Title: Nucleolar protein 12 (vito), Drosophila melanogaster

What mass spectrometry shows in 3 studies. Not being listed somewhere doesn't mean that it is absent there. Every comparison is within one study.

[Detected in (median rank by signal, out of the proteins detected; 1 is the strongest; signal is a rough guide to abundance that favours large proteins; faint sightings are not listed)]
- larva  no. 3400 of 5000 (1 study)
- prepupa  no. 4100 of 6900 (1 study)

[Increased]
- dissected guts of adult male Drosophila melanogaster; P. entomophila infection (16 h) vs uninfected: quantified only in male 16 h infected (n=5)

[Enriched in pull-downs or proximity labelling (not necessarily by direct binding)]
- anti-FLAG pull-downs from Drosophila melanogaster ovaries; H2A.Z-FlagHA pull-down vs control pull-down: quantified only in H2A.Z bait (n=3)